**Fv4 Retrovirus-related Env polyprotein from Fv-4 locus in Mus musculus**

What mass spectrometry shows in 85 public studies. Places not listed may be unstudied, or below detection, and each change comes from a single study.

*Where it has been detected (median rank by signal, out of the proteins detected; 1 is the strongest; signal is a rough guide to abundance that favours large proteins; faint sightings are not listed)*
IMG microglial cells | rank 240 of 7700 (2 studies, 220 to 250)
cancer-associated fibroblasts | rank 370 of 5500 (1 study)
Y1 cells | rank 400 of 3400 (1 study)
mast cells | rank 640 of 6600 (1 study)
RAW264.7 cells | rank 620 of 4900 (3 studies, 600 to 1900)
3T3-L1 adipocytes | rank 570 of 3000 (1 study)
Neuro-2a cells | rank 1000 of 7200 (2 studies, 940 to 1100)
CT26 cells | rank 560 of 2100 (1 study)
LM3 cells | rank 1200 of 5800 (1 study)
BMA3.1A7 cells | rank 1300 of 5500 (1 study)
Ba/F3 cells | rank 1300 of 5700 (1 study)
C2C12 myoblasts | rank 750 of 1700 (1 study)
immortalized macrophages | rank 800 of 1900 (1 study)
cortical projection neurons | rank 740 of 1400 (1 study)
pancreatic ductal adenocarcinoma xenograft (Homo sapiens with Mus musculus) | rank 1100 of 2800 (1 study)
spleen | rank 1700 of 7000 (4 studies, 1100 to 4200)
gonadal adipose tissue | rank 1700 of 6400 (1 study)
femur | rank 1800 of 6200 (1 study)
mIMCD-3 cells | rank 1800 of 5100 (2 studies, 1200 to 2300)
forearm bone | rank 2000 of 6400 (1 study)
pelvis | rank 2000 of 6100 (1 study)
AML cells | rank 2200 of 5600 (1 study)
muscle stem cells | rank 2400 of 6900 (1 study)
lymph node fibroblastic reticular cells | rank 1500 of 2800 (1 study)
J774A.1 cells | rank 2300 of 5900 (1 study)
aorta | rank 2200 of 4800 (1 study)
peritoneal mast cells | rank 2200 of 4700 (1 study)
subcutaneous white adipose tissue | rank 2600 of 6100 (1 study)
γδT17 cells | rank 2600 of 6100 (1 study)
intestinal organoids | rank 1800 of 2700 (1 study)
activated CD4+ T cells | rank 2500 of 4800 (1 study)
CD8+ T cells | rank 3000 of 6500 (4 studies, 1500 to 3800)
immortalized bone marrow-derived macrophages | rank 3000 of 6300 (1 study)
peritoneal exudate cells | rank 2800 of 4700 (1 study)
B16 cells | rank 3000 of 5600 (1 study)
mesangial cells | rank 2400 of 3500 (1 study)
fibroblasts | rank 3700 of 7900 (1 study)
large intestine | rank 3600 of 7300 (1 study)
calvaria | rank 3000 of 4600 (1 study)
gonadal white adipocytes | rank 3900 of 7600 (1 study)
microglia | rank 3500 of 6000 (1 study)
testis | rank 4200 of 8400 (1 study)
NSC-34 cells | rank 3800 of 6300 (1 study)
cerebellum | rank 4000 of 6900 (1 study)
N9 microglia | rank 3900 of 6300 (1 study)
ovary | rank 4300 of 7900 (1 study)
C2C12 cells | rank 4200 of 7200 (1 study)
lung tumor | rank 3700 of 5500 (1 study)
liver | rank 3800 of 5600 (7 studies, 1500 to 5500)
stomach | rank 4400 of 7700 (3 studies, 2500 to 4600)
kidney | rank 3900 of 5900 (1 study)
hippocampal neurons | rank 4700 of 7300 (2 studies, 4200 to 5200)
small intestine | rank 4800 of 6900 (1 study)
mammary xenograft tumor (Homo sapiens with Mus musculus) | rank 5600 of 8100 (1 study)

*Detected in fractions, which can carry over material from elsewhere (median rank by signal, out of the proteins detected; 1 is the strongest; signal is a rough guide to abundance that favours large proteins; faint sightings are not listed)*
HCA1 hepatocellular carcinoma cells, extracellular vesicles | rank 7 of 560 (1 study)
RAW264.7 cells, exosomes | rank 19 of 790 (1 study)
K7M2 cells, extracellular vesicles | rank 41 of 700 (1 study)
67NR cells, extracellular vesicles | rank 49 of 510 (1 study)
cultured cancer cell lines, extracellular vesicles | rank 87 of 1400 (1 study)
RAW264.7 cells, extracellular vesicles | rank 80 of 930 (1 study)
hepatic stellate cells, membranes | rank 200 of 3900 (1 study)
C2C12 cells, extracellular vesicles | rank 74 of 540 (1 study)
B16-F10 cells, extracellular vesicles | rank 130 of 1400 (2 studies, 9 to 240)
cancer-associated fibroblasts, culture medium | rank 210 of 3400 (1 study)
COPI vesicles | rank 86 of 560 (1 study)
4T1 cells, big extracellular vesicles | rank 98 of 620 (1 study)
dermal microvascular endothelial cells, extracellular vesicles | rank 270 of 3300 (1 study)
B16-F10 cells, protein aggregates | rank 250 of 1400 (1 study)
4T1 cells, small extracellular vesicles | rank 420 of 3300 (2 studies, 81 to 760)
B16-F1 cells, extracellular vesicles | rank 290 of 1500 (1 study)

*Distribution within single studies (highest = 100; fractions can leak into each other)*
bone marrow 100, gonadal adipose tissue 69, brain 67, spleen 53, down to lung 12
fractions of 4T1 cells: motile vesicles 100, small extracellular vesicles 88, large extracellular vesicles 50, 2800 g pellet 16, down to blebbisomes 14

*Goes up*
Compound 27 Elovl1 inhibitor (7 days) vs vehicle [membrane fraction of bone marrow cells from INR leukemic mice co-cultured with bone marrow endothelial cells]: 3.3x (n=3)
CYLD-deficient vs wild-type, day 3 of reprogramming [mouse embryonic fibroblasts and early iPSC colonies during reprogramming with Yamanaka factors]: 2.3x (n=3)
CYLD-deficient vs wild-type, day 4 of reprogramming [mouse embryonic fibroblasts and early iPSC colonies during reprogramming with Yamanaka factors]: 2.2x (n=3)
bleomycin vs saline, in Vcan heterozygous mice [lung tissue of mice]: 7.2x (n=3)
IL-4 vs untreated [cultured primary mouse mast cells]: 4.1x (n=4)
IgE and IL-4 vs untreated [cultured primary mouse mast cells]: 5x (n=4)
IL-4 and IL-33 vs untreated [cultured primary mouse mast cells]: 4.3x (n=4)
IgE, IL-4 and IL-33 vs untreated [cultured primary mouse mast cells]: 4.2x (n=4)
osmotic stress (sucrose 450 mosm/L, 24 h) vs control medium, both mock transfected [mouse embryonic fibroblast (MEF) cells]: 8.8x (n=5)
osmotic stress (sucrose 450 mosm/L, 24 h) vs control medium, both Bpgm knockdown [mouse embryonic fibroblast (MEF) cells]: 2x (n=5)
2.5 µM MG132 vs DMSO, 8 h [detergent-insoluble fraction of mouse Neuro-2a neuroblastoma cells]: 4.3x (n=3)
5 µM MG132 vs DMSO, 8 h [detergent-insoluble fraction of mouse Neuro-2a neuroblastoma cells]: 4.7x (n=3)

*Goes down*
Lactobacillus reuteri lysate vs untreated, day 8 of differentiation [3T3-L1 adipocytes differentiated in culture]: 2.2x (n=4)
LPS (10 ng/ml, 24 h) vs untreated [bone marrow-derived macrophages differentiated in vitro with M-CSF from C57BL/6J mice]: 1.9x (n=4)
4 weeks vs 1 week of age [brain of C57BL/6J mice]: 2.2x (n=9)
sorafenib vs DMSO [C2C12 mouse myotubes]: 1.5x (n=3)
interferon gamma vs untreated [cultured Kras-driven mouse cancer cells (PMXS vector control line)]: 1.4x (n=3)
oxaliplatin (50 uM, 48 h) vs vehicle [cultured dorsal root ganglion explants of adult wild-type mice]: 2x (n=4)
medium from Atg7 knockout adipocytes vs medium from wild type adipocytes, both on high-fat diet [medium conditioned for 24 h by gonadal white adipose tissue adipocytes from high-fat-diet-fed mice]: 2.8x (n=4)
hypoxia (10% O2) 48 h vs normoxia [mouse HL-1 cardiomyocyte cells]: 4.5x (n=3)
Coxiella burnetii infection vs uninfected [extracellular vesicles from J774 mouse macrophage cultures]: 5.6x
4 weeks vs 1 week of age [kidney of C57BL/6J mice]: 2.2x (n=10)
low arginine vs normal arginine medium, both with DMSO [mouse MBEC4 brain microvascular endothelial cells]: 1.6x (n=3)
LPS (24 h) vs untreated [mouse RAW 264.7 macrophage cells]: 3.2x (n=3)
4 weeks vs 1 week of age [spleen of C57BL/6J mice]: 2.4x (n=10)
8 weeks vs 4 weeks of age [spleen of C57BL/6J mice]: 1.6x (n=10)
cold (5 °C) vs thermoneutral (30 °C), 3 weeks [subcutaneous white adipose tissue of male C57BL/6J mice]: 1.6x (n=5)

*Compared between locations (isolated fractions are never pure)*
MoVes vs large EVs [extracellular vesicles from mouse 4T1 breast cancer cells]: 1.7x higher (n=3)
brain capillary fraction vs whole brain lysate [Mus musculus]: 4.2x higher (n=4)
sorted mast cells vs total peritoneal exudate cells [Mus musculus]: 2.1x higher (n=6)

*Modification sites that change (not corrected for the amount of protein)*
S639 phosphorylation (P10404): Fgfr2 lacking exon 18 fused to Bicc1 vs full-length Fgfr2 fused to Bicc1 [mouse NMuMG mammary epithelial cells stably expressing the indicated construct]: 1.5x lower (n=3)
S677 phosphorylation (P11370): JAK2 V617F vs wild-type JAK2, both untreated [mouse Ba/F3 pro-B cells expressing JAK2]: quantified only in V617F untreated (n=4)
S677 phosphorylation (P11370): EPO vs untreated, wild-type JAK2 [mouse Ba/F3 pro-B cells expressing JAK2]: quantified only in WT EPO (n=4)
S677 phosphorylation (P11370): ruxolitinib and EPO vs EPO alone, wild-type JAK2 [mouse Ba/F3 pro-B cells expressing JAK2]: quantified only in WT EPO (n=4)